Title: Pseudomonas aeruginosa mgtE Magnesium transporter MgtE

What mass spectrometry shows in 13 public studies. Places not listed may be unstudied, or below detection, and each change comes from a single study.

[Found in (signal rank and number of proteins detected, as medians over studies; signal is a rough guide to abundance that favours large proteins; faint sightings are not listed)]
• cultured cells (Pseudomonas aeruginosa with Pseudomonas phage WCHPA-P1) [no. 1100 of 3400 (1 study)]
• cultured cells [no. 1200 of 2800 (11 studies, middle half 940 to 1300)]
• cultured cells (Pseudomonas aeruginosa with Pseudomonas phage phiKZ) [no. 1200 of 3000 (2 studies, 1100 to 1300)]
• intracellular in epithelial cells (Pseudomonas aeruginosa with Homo sapiens) [no. 2500 of 4200 (1 study)]

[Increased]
• Pseudomonas aeruginosa clinical isolate LESB58 grown in cation-adjusted Mueller-Hinton broth; carbenicillin (4 h) vs untreated 4 h control: 2.3-fold (n=4)

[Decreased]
• Pseudomonas aeruginosa clinical isolate LESB58 grown in cation-adjusted Mueller-Hinton broth; hydrogen peroxide (2 h) vs untreated 2 h control: 1.6-fold (n=4)
• Pseudomonas aeruginosa cultured in LB medium to early stationary phase; oxaborole-resistant mutant 5 vs wild type: 2.3-fold (n=4)
• Pseudomonas aeruginosa cultured in LB medium to early stationary phase; oxaborole-resistant mutant 7 vs wild type: 2.2-fold (n=4)
• Pseudomonas aeruginosa cultured in LB medium to early stationary phase; oxaborole-resistant mutant 10 vs wild type: 1.5-fold (n=4)